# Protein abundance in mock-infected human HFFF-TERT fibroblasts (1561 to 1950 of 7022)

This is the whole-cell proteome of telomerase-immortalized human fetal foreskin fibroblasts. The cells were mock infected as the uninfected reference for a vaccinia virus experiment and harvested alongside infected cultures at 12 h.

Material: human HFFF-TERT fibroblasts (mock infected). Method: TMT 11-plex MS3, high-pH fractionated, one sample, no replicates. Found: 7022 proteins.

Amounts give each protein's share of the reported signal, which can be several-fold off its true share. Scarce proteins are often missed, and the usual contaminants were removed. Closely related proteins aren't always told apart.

SCYL2 SCY1-like protein 2 [Q6P3W7]	0.016%
NUDCD1 NudC domain-containing protein 1 [Q96RS6]	0.016%
SULF1 Extracellular sulfatase Sulf-1 [Q8IWU6]	0.016%
SLC25A1 Tricarboxylate transport protein, mitochondrial [P53007]	0.016%
ZNF622 Cytoplasmic 60S subunit biogenesis factor ZNF622 [Q969S3]	0.016%
CAMSAP2 Calmodulin-regulated spectrin-associated protein 2 [Q08AD1]	0.016%
UTP20 Small subunit processome component 20 homolog [O75691]	0.016%
DLAT Dihydrolipoyllysine-residue acetyltransferase component of pyruvate dehydrogenase complex, mitochondrial [P10515]	0.016%
AQR RNA helicase aquarius [O60306]	0.016%
PPP2R2A Serine/threonine-protein phosphatase 2A 55 kDa regulatory subunit B alpha isoform [P63151]	0.016%
IFIT1 Antiviral innate immune response effector IFIT1 [P09914]	0.016%
PACS1 Phosphofurin acidic cluster sorting protein 1 [Q6VY07]	0.016%
CELF1 CUGBP Elav-like family member 1 [Q92879]	0.016%
NUP155 Nuclear pore complex protein Nup155 [O75694]	0.016%
PFKM ATP-dependent 6-phosphofructokinase, muscle type [P08237]	0.016%
KIAA1217 Sickle tail protein homolog [Q5T5P2]	0.016%
PLCG1 1-phosphatidylinositol 4,5-bisphosphate phosphodiesterase gamma-1 [P19174]	0.016%
UBA5 Ubiquitin-like modifier-activating enzyme 5 [Q9GZZ9]	0.016%
ATP6V1H V-type proton ATPase subunit H [Q9UI12]	0.016%
WDR43 WD repeat-containing protein 43 [Q15061]	0.016%
OGFR Opioid growth factor receptor [Q9NZT2]	0.016%
THYN1 Thymocyte nuclear protein 1 [Q9P016]	0.016%
ARHGEF17 Rho guanine nucleotide exchange factor 17 [Q96PE2]	0.016%
LSS Lanosterol synthase [P48449]	0.016%
ZC3H13 Zinc finger CCCH domain-containing protein 13 [Q5T200]	0.016%
COLEC12 Collectin-12 [Q5KU26]	0.016%
NUFIP2 FMR1-interacting protein NUFIP2 [Q7Z417]	0.016%
PMM2 Phosphomannomutase 2 [O15305]	0.016%
TIPRL TIP41-like protein [O75663]	0.016%
SNX5 Sorting nexin-5 [Q9Y5X3]	0.016%
STAT6 Signal transducer and activator of transcription 6 [P42226]	0.016%
RRP12 RRP12-like protein [Q5JTH9]	0.016%
NRP1 Neuropilin-1 [O14786]	0.016%
WASHC4 WASH complex subunit 4 [Q2M389]	0.016%
PCNP PEST proteolytic signal-containing nuclear protein [Q8WW12]	0.016%
ALDH4A1 Delta-1-pyrroline-5-carboxylate dehydrogenase, mitochondrial [P30038]	0.016%
MYL3 Myosin light chain 3 [P08590]	0.016%
NUP54 Nucleoporin p54 [Q7Z3B4]	0.016%
HM13 Signal peptide peptidase [Q8TCT9]	0.016%
CPOX Oxygen-dependent coproporphyrinogen-III oxidase, mitochondrial [P36551]	0.016%
PGK2 Phosphoglycerate kinase 2 [P07205]	0.016%
CCDC93 Coiled-coil domain-containing protein 93 [Q567U6]	0.016%
RAB1B Ras-related protein Rab-1B [Q9H0U4]	0.016%
LARP7 La-related protein 7 [Q4G0J3]	0.016%
GNL1 Guanine nucleotide-binding protein-like 1 [P36915]	0.016%
XPOT Exportin-T [O43592]	0.016%
UBE2M NEDD8-conjugating enzyme Ubc12 [P61081]	0.016%
DDX47 Probable ATP-dependent RNA helicase DDX47 [Q9H0S4]	0.016%
NIT2 Omega-amidase NIT2 [Q9NQR4]	0.016%
PTGES3 Prostaglandin E synthase 3 [Q15185]	0.016%
ECHS1 Enoyl-CoA hydratase, mitochondrial [P30084]	0.016%
VPS26A Vacuolar protein sorting-associated protein 26A [O75436]	0.016%
DDX42 ATP-dependent RNA helicase DDX42 [Q86XP3]	0.016%
SF3A2 Splicing factor 3A subunit 2 [Q15428]	0.016%
CD9 CD9 antigen [P21926]	0.016%
TBC1D5 TBC1 domain family member 5 [Q92609]	0.016%
RAB14 Ras-related protein Rab-14 [P61106]	0.016%
MRPL39 Large ribosomal subunit protein mL39 [Q9NYK5]	0.016%
USP53 Ubiquitin carboxyl-terminal hydrolase 53 [Q70EK8]	0.016%
HIP1 Huntingtin-interacting protein 1 [O00291]	0.016%
SAMM50 Sorting and assembly machinery component 50 homolog [Q9Y512]	0.016%
PUS7 Pseudouridylate synthase 7 homolog [Q96PZ0]	0.016%
NAE1 NEDD8-activating enzyme E1 regulatory subunit [Q13564]	0.016%
PGLS 6-phosphogluconolactonase [O95336]	0.016%
COMT Catechol O-methyltransferase [P21964]	0.016%
MAP2K3 Dual specificity mitogen-activated protein kinase kinase 3 [P46734]	0.016%
EHD3 EH domain-containing protein 3 [Q9NZN3]	0.015%
CTCF Transcriptional repressor CTCF [P49711]	0.015%
CLTA Clathrin light chain A [P09496]	0.015%
RANBP3 Ran-binding protein 3 [Q9H6Z4]	0.015%
MESD LRP chaperone MESD [Q14696]	0.015%
CLIP2 CAP-Gly domain-containing linker protein 2 [Q9UDT6]	0.015%
DLG1 Disks large homolog 1 [Q12959]	0.015%
PPP1R21 Protein phosphatase 1 regulatory subunit 21 [Q6ZMI0]	0.015%
COPG2 Coatomer subunit gamma-2 [Q9UBF2]	0.015%
ANKHD1 Ankyrin repeat and KH domain-containing protein 1 [Q8IWZ3]	0.015%
ARFIP1 Arfaptin-1 [P53367]	0.015%
METTL3 N(6)-adenosine-methyltransferase catalytic subunit METTL3 [Q86U44]	0.015%
ECE1 Endothelin-converting enzyme 1 [P42892]	0.015%
ARFGAP2 ADP-ribosylation factor GTPase-activating protein 2 [Q8N6H7]	0.015%
DDOST Dolichyl-diphosphooligosaccharide--protein glycosyltransferase 48 kDa subunit [P39656]	0.015%
DLG5 Disks large homolog 5 [Q8TDM6]	0.015%
UBR5 E3 ubiquitin-protein ligase UBR5 [O95071]	0.015%
YBX3 Y-box-binding protein 3 [P16989]	0.015%
COPS5 COP9 signalosome complex subunit 5 [Q92905]	0.015%
CSNK2A1 Casein kinase II subunit alpha [P68400]	0.015%
DOCK11 Dedicator of cytokinesis protein 11 [Q5JSL3]	0.015%
NUTF2 Nuclear transport factor 2 [P61970]	0.015%
SDHB Succinate dehydrogenase [ubiquinone] iron-sulfur subunit, mitochondrial [P21912]	0.015%
ENO3 Beta-enolase [P13929]	0.015%
LYAR Cell growth-regulating nucleolar protein [Q9NX58]	0.015%
ATP5PO ATP synthase peripheral stalk subunit OSCP, mitochondrial [P48047]	0.015%
DPP4 Dipeptidyl peptidase 4 [P27487]	0.015%
SMAP Small acidic protein [O00193]	0.015%
MICAL1 [F-actin]-monooxygenase MICAL1 [Q8TDZ2]	0.015%
BTF3L4 Transcription factor BTF3 homolog 4 [Q96K17]	0.015%
RPS26 Small ribosomal subunit protein eS26 [P62854]	0.015%
SF3B4 Splicing factor 3B subunit 4 [Q15427]	0.015%
PDXK Pyridoxal kinase [O00764]	0.015%
DDB2 DNA damage-binding protein 2 [Q92466]	0.015%
NOTCH2 Neurogenic locus notch homolog protein 2 [Q04721]	0.015%
TTLL12 Tubulin--tyrosine ligase-like protein 12 [Q14166]	0.015%
PPP1R8 Nuclear inhibitor of protein phosphatase 1 [Q12972]	0.015%
GPS1 COP9 signalosome complex subunit 1 [Q13098]	0.015%
ATP5MG ATP synthase F(0) complex subunit g, mitochondrial [O75964]	0.015%
SUGP2 SURP and G-patch domain-containing protein 2 [Q8IX01]	0.015%
UPF2 Regulator of nonsense transcripts 2 [Q9HAU5]	0.015%
PDHB Pyruvate dehydrogenase E1 component subunit beta, mitochondrial [P11177]	0.015%
HSPA6 Heat shock 70 kDa protein 6 [P17066]	0.015%
DYNLL1 Dynein light chain 1, cytoplasmic [P63167]	0.015%
DNAJB11 DnaJ homolog subfamily B member 11 [Q9UBS4]	0.015%
IMPDH1 Inosine-5'-monophosphate dehydrogenase 1 [P20839]	0.015%
CYB5R2 NADH-cytochrome b5 reductase 2 [Q6BCY4]	0.015%
SERPINE1 Plasminogen activator inhibitor 1 [P05121]	0.015%
NID2 Nidogen-2 [Q14112]	0.015%
RCC1 Regulator of chromosome condensation [P18754]	0.015%
CORO7 Coronin-7 [P57737]	0.015%
APMAP Adipocyte plasma membrane-associated protein [Q9HDC9]	0.015%
TRAPPC8 Trafficking protein particle complex subunit 8 [Q9Y2L5]	0.015%
EWSR1 RNA-binding protein EWS [Q01844]	0.015%
TAOK3 Serine/threonine-protein kinase TAO3 [Q9H2K8]	0.015%
HMGA1 High mobility group protein HMG-I/HMG-Y [P17096]	0.015%
SLMAP Sarcolemmal membrane-associated protein [Q14BN4]	0.015%
FAP Prolyl endopeptidase FAP [Q12884]	0.015%
ANKLE2 Ankyrin repeat and LEM domain-containing protein 2 [Q86XL3]	0.015%
RBM10 RNA-binding protein 10 [P98175]	0.015%
STRN Striatin [O43815]	0.015%
MINK1 Misshapen-like kinase 1 [Q8N4C8]	0.015%
PDE5A cGMP-specific 3',5'-cyclic phosphodiesterase [O76074]	0.015%
RPS27 Small ribosomal subunit protein eS27 [P42677]	0.015%
MRE11 Double-strand break repair protein MRE11 [P49959]	0.015%
XPO7 Exportin-7 [Q9UIA9]	0.015%
UBE4A Ubiquitin conjugation factor E4 A [Q14139]	0.015%
ARID1A AT-rich interactive domain-containing protein 1A [O14497]	0.015%
PSMD14 26S proteasome non-ATPase regulatory subunit 14 [O00487]	0.015%
FUS RNA-binding protein FUS [P35637]	0.015%
AIP AH receptor-interacting protein [O00170]	0.015%
RAB8A Ras-related protein Rab-8A [P61006]	0.015%
H1-0 Histone H1.0 [P07305]	0.015%
PYCR1 Pyrroline-5-carboxylate reductase 1, mitochondrial [P32322]	0.015%
PNPLA6 Patatin-like phospholipase domain-containing protein 6 [Q8IY17]	0.015%
POP1 Ribonucleases P/MRP protein subunit POP1 [Q99575]	0.015%
CZIB CXXC motif containing zinc binding protein [Q9NWV4]	0.015%
WDHD1 WD repeat and HMG-box DNA-binding protein 1 [O75717]	0.015%
HBS1L HBS1-like protein [Q9Y450]	0.015%
GLYR1 Cytokine-like nuclear factor N-PAC [Q49A26]	0.015%
TOMM40 Mitochondrial import receptor subunit TOM40 homolog [O96008]	0.015%
YKT6 Synaptobrevin homolog YKT6 [O15498]	0.015%
ATP6V1B2 V-type proton ATPase subunit B, brain isoform [P21281]	0.015%
ITGA11 Integrin alpha-11 [Q9UKX5]	0.015%
COX4I1 Cytochrome c oxidase subunit 4 isoform 1, mitochondrial [P13073]	0.015%
EIF4E Eukaryotic translation initiation factor 4E [P06730]	0.015%
TCEA1 Transcription elongation factor A protein 1 [P23193]	0.015%
PRKACA cAMP-dependent protein kinase catalytic subunit alpha [P17612]	0.015%
ADD3 Gamma-adducin [Q9UEY8]	0.015%
PNPT1 Polyribonucleotide nucleotidyltransferase 1, mitochondrial [Q8TCS8]	0.015%
CIP2A Protein CIP2A [Q8TCG1]	0.015%
HSD17B10 3-hydroxyacyl-CoA dehydrogenase type-2 [Q99714]	0.015%
SAMHD1 Deoxynucleoside triphosphate triphosphohydrolase SAMHD1 [Q9Y3Z3]	0.015%
TRMT10C tRNA methyltransferase 10 homolog C [Q7L0Y3]	0.015%
VAPB Vesicle-associated membrane protein-associated protein B/C [O95292]	0.015%
TSR1 Pre-rRNA-processing protein TSR1 homolog [Q2NL82]	0.015%
TRIM16 Tripartite motif-containing protein 16 [O95361]	0.015%
GULP1 PTB domain-containing engulfment adapter protein 1 [Q9UBP9]	0.015%
ALDH2 Aldehyde dehydrogenase, mitochondrial [P05091]	0.015%
NSDHL Sterol-4-alpha-carboxylate 3-dehydrogenase, decarboxylating [Q15738]	0.015%
CRKL Crk-like protein [P46109]	0.015%
HNRNPLL Heterogeneous nuclear ribonucleoprotein L-like [Q8WVV9]	0.015%
SEC22B Vesicle-trafficking protein SEC22b [O75396]	0.015%
TXNDC12 Thioredoxin domain-containing protein 12 [O95881]	0.015%
ELOB Elongin-B [Q15370]	0.015%
HLTF Helicase-like transcription factor [Q14527]	0.014%
NPC2 NPC intracellular cholesterol transporter 2 [P61916]	0.014%
SNRPA1 U2 small nuclear ribonucleoprotein A' [P09661]	0.014%
EIF2B1 Translation initiation factor eIF2B subunit alpha [Q14232]	0.014%
OCRL Inositol polyphosphate 5-phosphatase OCRL [Q01968]	0.014%
KLC2 Kinesin light chain 2 [Q9H0B6]	0.014%
GRIPAP1 GRIP1-associated protein 1 [Q4V328]	0.014%
TMEM214 Transmembrane protein 214 [Q6NUQ4]	0.014%
NUP50 Nuclear pore complex protein Nup50 [Q9UKX7]	0.014%
KIF5A Kinesin heavy chain isoform 5A [Q12840]	0.014%
SRPRB Signal recognition particle receptor subunit beta [Q9Y5M8]	0.014%
ARPIN Arpin [Q7Z6K5]	0.014%
THSD4 Thrombospondin type-1 domain-containing protein 4 [Q6ZMP0]	0.014%
WDR44 WD repeat-containing protein 44 [Q5JSH3]	0.014%
TBC1D2B TBC1 domain family member 2B [Q9UPU7]	0.014%
EIF3F Eukaryotic translation initiation factor 3 subunit F [O00303]	0.014%
CSTF2T Cleavage stimulation factor subunit 2 tau variant [Q9H0L4]	0.014%
ELOC Elongin-C [Q15369]	0.014%
ACAA1 3-ketoacyl-CoA thiolase, peroxisomal [P09110]	0.014%
ACOT2 Acyl-coenzyme A thioesterase 2, mitochondrial [P49753]	0.014%
TRMT6 tRNA (adenine(58)-N(1))-methyltransferase non-catalytic subunit TRM6 [Q9UJA5]	0.014%
CDH13 Cadherin-13 [P55290]	0.014%
CTIF CBP80/20-dependent translation initiation factor [O43310]	0.014%
MYL9 Myosin regulatory light polypeptide 9 [P24844]	0.014%
PPP1R13L RelA-associated inhibitor [Q8WUF5]	0.014%
SRPK2 SRSF protein kinase 2 [P78362]	0.014%
RRP9 U3 small nucleolar RNA-interacting protein 2 [O43818]	0.014%
NDUFS1 NADH-ubiquinone oxidoreductase 75 kDa subunit, mitochondrial [P28331]	0.014%
CUL4A Cullin-4A [Q13619]	0.014%
RBM8A RNA-binding protein 8A [Q9Y5S9]	0.014%
FAM50A Protein FAM50A [Q14320]	0.014%
STRIP1 Striatin-interacting protein 1 [Q5VSL9]	0.014%
H2BC20P Putative histone H2B type 2-C [Q6DN03]	0.014%
ANP32A Acidic leucine-rich nuclear phosphoprotein 32 family member A [P39687]	0.014%
NAV3 Neuron navigator 3 [Q8IVL0]	0.014%
SEL1L Protein sel-1 homolog 1 [Q9UBV2]	0.014%
ISY1 Pre-mRNA-splicing factor ISY1 homolog [Q9ULR0]	0.014%
PRP4K Serine/threonine-protein kinase PRP4 homolog [Q13523]	0.014%
WDR36 WD repeat-containing protein 36 [Q8NI36]	0.014%
APP Amyloid-beta precursor protein [P05067]	0.014%
TIAL1 Nucleolysin TIAR [Q01085]	0.014%
UBXN4 UBX domain-containing protein 4 [Q92575]	0.014%
NDUFV2 NADH dehydrogenase [ubiquinone] flavoprotein 2, mitochondrial [P19404]	0.014%
GOLGA1 Golgin subfamily A member 1 [Q92805]	0.014%
CCDC50 Coiled-coil domain-containing protein 50 [Q8IVM0]	0.014%
TOR1AIP2 Torsin-1A-interacting protein 2 [Q8NFQ8]	0.014%
ADI1 Acireductone dioxygenase [Q9BV57]	0.014%
CTSA Lysosomal protective protein [P10619]	0.014%
PSMB4 Proteasome subunit beta type-4 [P28070]	0.014%
IVD Isovaleryl-CoA dehydrogenase, mitochondrial [P26440]	0.014%
RASAL2 Ras GTPase-activating protein nGAP [Q9UJF2]	0.014%
FKBP8 Peptidyl-prolyl cis-trans isomerase FKBP8 [Q14318]	0.014%
RALB Ras-related protein Ral-B [P11234]	0.014%
TMED9 Transmembrane emp24 domain-containing protein 9 [Q9BVK6]	0.014%
RAB11FIP5 Rab11 family-interacting protein 5 [Q9BXF6]	0.014%
SH3BP1 SH3 domain-binding protein 1 [Q9Y3L3]	0.014%
FKBP1A Peptidyl-prolyl cis-trans isomerase FKBP1A [P62942]	0.014%
SMG8 Nonsense-mediated mRNA decay factor SMG8 [Q8ND04]	0.014%
WDR5 WD repeat-containing protein 5 [P61964]	0.014%
TRIP10 Cdc42-interacting protein 4 [Q15642]	0.014%
SF1 Splicing factor 1 [Q15637]	0.014%
ZCCHC8 Zinc finger CCHC domain-containing protein 8 [Q6NZY4]	0.014%
GPKOW G-patch domain and KOW motifs-containing protein [Q92917]	0.014%
HNRNPAB Heterogeneous nuclear ribonucleoprotein A/B [Q99729]	0.014%
AGO2 Protein argonaute-2 [Q9UKV8]	0.014%
EDC3 Enhancer of mRNA-decapping protein 3 [Q96F86]	0.014%
LARP4 La-related protein 4 [Q71RC2]	0.014%
UCHL5 Ubiquitin carboxyl-terminal hydrolase isozyme L5 [Q9Y5K5]	0.014%
AGK Acylglycerol kinase, mitochondrial [Q53H12]	0.014%
TMEM30A Cell cycle control protein 50A [Q9NV96]	0.014%
TASOR Protein TASOR [Q9UK61]	0.014%
ERGIC3 Endoplasmic reticulum-Golgi intermediate compartment protein 3 [Q9Y282]	0.014%
OXCT1 Succinyl-CoA:3-ketoacid coenzyme A transferase 1, mitochondrial [P55809]	0.014%
SURF6 Surfeit locus protein 6 [O75683]	0.014%
ERCC6L DNA excision repair protein ERCC-6-like [Q2NKX8]	0.014%
ESYT2 Extended synaptotagmin-2 [A0FGR8]	0.014%
GNS N-acetylglucosamine-6-sulfatase [P15586]	0.014%
HMGB3 High mobility group protein B3 [O15347]	0.014%
FN3KRP Ketosamine-3-kinase [Q9HA64]	0.014%
SEC24B Protein transport protein Sec24B [O95487]	0.014%
MAP3K20 Mitogen-activated protein kinase kinase kinase 20 [Q9NYL2]	0.014%
PKN1 Serine/threonine-protein kinase N1 [Q16512]	0.014%
CLUH Clustered mitochondria protein homolog [O75153]	0.014%
HPRT1 Hypoxanthine-guanine phosphoribosyltransferase [P00492]	0.014%
CACNA2D1 Voltage-dependent calcium channel subunit alpha-2/delta-1 [P54289]	0.014%
IKBKB Inhibitor of nuclear factor kappa-B kinase subunit beta [O14920]	0.014%
GRB2 Growth factor receptor-bound protein 2 [P62993]	0.014%
PKLR Pyruvate kinase PKLR [P30613]	0.014%
PELO Protein pelota homolog [Q9BRX2]	0.014%
PRKG1 cGMP-dependent protein kinase 1 [Q13976]	0.014%
FAM98A Protein FAM98A [Q8NCA5]	0.014%
SFXN3 Sideroflexin-3 [Q9BWM7]	0.014%
EIF2AK4 eIF-2-alpha kinase GCN2 [Q9P2K8]	0.014%
DIS3 Exosome complex exonuclease RRP44 [Q9Y2L1]	0.014%
NKRF NF-kappa-B-repressing factor [O15226]	0.014%
PPWD1 Peptidylprolyl isomerase domain and WD repeat-containing protein 1 [Q96BP3]	0.014%
LEMD3 Inner nuclear membrane protein Man1 [Q9Y2U8]	0.014%
PBK Lymphokine-activated killer T-cell-originated protein kinase [Q96KB5]	0.014%
GPC1 Glypican-1 [P35052]	0.014%
CREBBP CREB-binding protein [Q92793]	0.014%
NCAPG Condensin complex subunit 3 [Q9BPX3]	0.014%
DCUN1D1 DCN1-like protein 1 [Q96GG9]	0.014%
DCLK2 Serine/threonine-protein kinase DCLK2 [Q8N568]	0.014%
UBR1 E3 ubiquitin-protein ligase UBR1 [Q8IWV7]	0.014%
ADA Adenosine deaminase [P00813]	0.014%
YES1 Tyrosine-protein kinase Yes [P07947]	0.014%
UHRF1 E3 ubiquitin-protein ligase UHRF1 [Q96T88]	0.014%
SUCLG1 Succinate--CoA ligase [ADP/GDP-forming] subunit alpha, mitochondrial [P53597]	0.014%
PPIL2 RING-type E3 ubiquitin-protein ligase PPIL2 [Q13356]	0.014%
CHD2 Chromodomain-helicase-DNA-binding protein 2 [O14647]	0.014%
IRAG1 Inositol 1,4,5-triphosphate receptor associated 1 [Q9Y6F6]	0.014%
SLC25A4 ADP/ATP translocase 1 [P12235]	0.014%
EXOC7 Exocyst complex component 7 [Q9UPT5]	0.014%
CRK Adapter molecule crk [P46108]	0.014%
SEC61A1 Protein transport protein Sec61 subunit alpha isoform 1 [P61619]	0.014%
YME1L1 ATP-dependent zinc metalloprotease YME1L1 [Q96TA2]	0.014%
CDC42EP3 Cdc42 effector protein 3 [Q9UKI2]	0.014%
DIP2B Disco-interacting protein 2 homolog B [Q9P265]	0.014%
HNRNPA0 Heterogeneous nuclear ribonucleoprotein A0 [Q13151]	0.014%
CDH11 Cadherin-11 [P55287]	0.014%
APRT Adenine phosphoribosyltransferase [P07741]	0.014%
ITGA4 Integrin alpha-4 [P13612]	0.014%
ARMT1 Damage-control phosphatase ARMT1 [Q9H993]	0.014%
CPNE3 Copine-3 [O75131]	0.014%
USP48 Ubiquitin carboxyl-terminal hydrolase 48 [Q86UV5]	0.014%
ITCH E3 ubiquitin-protein ligase Itchy homolog [Q96J02]	0.014%
SRRM1 Serine/arginine repetitive matrix protein 1 [Q8IYB3]	0.014%
RRS1 Ribosome biogenesis regulatory protein homolog [Q15050]	0.014%
RTCA RNA 3'-terminal phosphate cyclase [O00442]	0.014%
MTMR6 Phosphatidylinositol-3,5-bisphosphate 3-phosphatase MTMR6 [Q9Y217]	0.014%
EGLN1 Egl nine homolog 1 [Q9GZT9]	0.014%
SETD3 Actin-histidine N-methyltransferase [Q86TU7]	0.014%
BTAF1 TATA-binding protein-associated factor 172 [O14981]	0.014%
CRMP1 Dihydropyrimidinase-related protein 1 [Q14194]	0.014%
SH2D4A SH2 domain-containing protein 4A [Q9H788]	0.014%
BSG Basigin [P35613]	0.014%
RBM6 RNA-binding protein 6 [P78332]	0.014%
CCDC124 Coiled-coil domain-containing protein 124 [Q96CT7]	0.014%
S100A13 Protein S100-A13 [Q99584]	0.014%
CD151 CD151 antigen [P48509]	0.014%
PLXNA1 Plexin-A1 [Q9UIW2]	0.014%
ATP5PF ATP synthase peripheral stalk subunit F6, mitochondrial [P18859]	0.014%
MT2A Metallothionein-2 [P02795]	0.014%
VTA1 Vacuolar protein sorting-associated protein VTA1 homolog [Q9NP79]	0.014%
SERPINB8 Serpin B8 [P50452]	0.014%
MET Hepatocyte growth factor receptor [P08581]	0.014%
LYN Tyrosine-protein kinase Lyn [P07948]	0.014%
GTPBP1 GTP-binding protein 1 [O00178]	0.014%
HNRNPH2 Heterogeneous nuclear ribonucleoprotein H2 [P55795]	0.014%
IK Protein Red [Q13123]	0.014%
RAVER1 Ribonucleoprotein PTB-binding 1 [Q8IY67]	0.014%
NF2 Merlin [P35240]	0.014%
SRSF9 Serine/arginine-rich splicing factor 9 [Q13242]	0.014%
CYCS Cytochrome c [P99999]	0.014%
RIPOR1 Rho family-interacting cell polarization regulator 1 [Q6ZS17]	0.014%
RFC5 Replication factor C subunit 5 [P40937]	0.014%
GSTM3 Glutathione S-transferase Mu 3 [P21266]	0.014%
CHMP1B Charged multivesicular body protein 1b [Q7LBR1]	0.014%
LUC7L3 Luc7-like protein 3 [O95232]	0.014%
TSG101 Tumor susceptibility gene 101 protein [Q99816]	0.014%
PBDC1 Protein PBDC1 [Q9BVG4]	0.014%
CIAPIN1 Anamorsin [Q6FI81]	0.014%
ACTL6A Actin-like protein 6A [O96019]	0.014%
PSMB2 Proteasome subunit beta type-2 [P49721]	0.014%
CERT1 Ceramide transfer protein [Q9Y5P4]	0.014%
NCOA7 Nuclear receptor coactivator 7 [Q8NI08]	0.013%
PRDX3 Thioredoxin-dependent peroxide reductase, mitochondrial [P30048]	0.013%
LIMS2 LIM and senescent cell antigen-like-containing domain protein 2 [Q7Z4I7]	0.013%
PSMD5 26S proteasome non-ATPase regulatory subunit 5 [Q16401]	0.013%
TIGAR Fructose-2,6-bisphosphatase TIGAR [Q9NQ88]	0.013%
GPX1 Glutathione peroxidase 1 [P07203]	0.013%
AKR7A2 Aflatoxin B1 aldehyde reductase member 2 [O43488]	0.013%
TBCE Tubulin-specific chaperone E [Q15813]	0.013%
SPCS2 Signal peptidase complex subunit 2 [Q15005]	0.013%
SP100 Nuclear autoantigen Sp-100 [P23497]	0.013%
DNM3 Dynamin-3 [Q9UQ16]	0.013%
SEPTIN10 Septin-10 [Q9P0V9]	0.013%
RAPH1 Ras-associated and pleckstrin homology domains-containing protein 1 [Q70E73]	0.013%
ARRB1 Beta-arrestin-1 [P49407]	0.013%
CNBP CCHC-type zinc finger nucleic acid binding protein [P62633]	0.013%
STUB1 E3 ubiquitin-protein ligase CHIP [Q9UNE7]	0.013%
TUBA3E Tubulin alpha-3E chain [Q6PEY2]	0.013%
TOMM34 Mitochondrial import receptor subunit TOM34 [Q15785]	0.013%
PSMB6 Proteasome subunit beta type-6 [P28072]	0.013%
SH3KBP1 SH3 domain-containing kinase-binding protein 1 [Q96B97]	0.013%
TRIP4 Activating signal cointegrator 1 [Q15650]	0.013%
HMGN1 Non-histone chromosomal protein HMG-14 [P05114]	0.013%
MCMBP Mini-chromosome maintenance complex-binding protein [Q9BTE3]	0.013%
KRI1 Protein KRI1 homolog [Q8N9T8]	0.013%
POLR1A DNA-directed RNA polymerase I subunit RPA1 [O95602]	0.013%
ATP6V1D V-type proton ATPase subunit D [Q9Y5K8]	0.013%
ESF1 ESF1 homolog [Q9H501]	0.013%
ECI2 Enoyl-CoA delta isomerase 2 [O75521]	0.013%
LRRC40 Leucine-rich repeat-containing protein 40 [Q9H9A6]	0.013%
FAF1 FAS-associated factor 1 [Q9UNN5]	0.013%
PPP3CA Protein phosphatase 3 catalytic subunit alpha [Q08209]	0.013%
SLC16A3 Monocarboxylate transporter 4 [O15427]	0.013%
ANKRD17 Ankyrin repeat domain-containing protein 17 [O75179]	0.013%
FIP1L1 Pre-mRNA 3'-end-processing factor FIP1 [Q6UN15]	0.013%
MTA1 Metastasis-associated protein MTA1 [Q13330]	0.013%
FDFT1 Squalene synthase [P37268]	0.013%
SLC4A1AP Kanadaptin [Q9BWU0]	0.013%
NRBP1 Nuclear receptor-binding protein [Q9UHY1]	0.013%
BRIX1 Ribosome biogenesis protein BRX1 homolog [Q8TDN6]	0.013%
CENPF Centromere protein F [P49454]	0.013%
ZNF326 DBIRD complex subunit ZNF326 [Q5BKZ1]	0.013%
PLEKHA2 Pleckstrin homology domain-containing family A member 2 [Q9HB19]	0.013%
SMAD2 Mothers against decapentaplegic homolog 2 [Q15796]	0.013%
DDX20 Probable ATP-dependent RNA helicase DDX20 [Q9UHI6]	0.013%
DECR1 2,4-dienoyl-CoA reductase [(3E)-enoyl-CoA-producing], mitochondrial [Q16698]	0.013%
PAF1 RNA polymerase II-associated factor 1 homolog [Q8N7H5]	0.013%
AASDHPPT L-aminoadipate-semialdehyde dehydrogenase-phosphopantetheinyl transferase [Q9NRN7]	0.013%
KNTC1 Kinetochore-associated protein 1 [P50748]	0.013%
DERA Deoxyribose-phosphate aldolase [Q9Y315]	0.013%
PHAX Phosphorylated adapter RNA export protein [Q9H814]	0.013%
EXOSC8 Exosome complex component RRP43 [Q96B26]	0.013%
PIN4 Peptidyl-prolyl cis-trans isomerase NIMA-interacting 4 [Q9Y237]	0.013%
WDR82 WD repeat-containing protein 82 [Q6UXN9]	0.013%
GET3 ATPase GET3 [O43681]	0.013%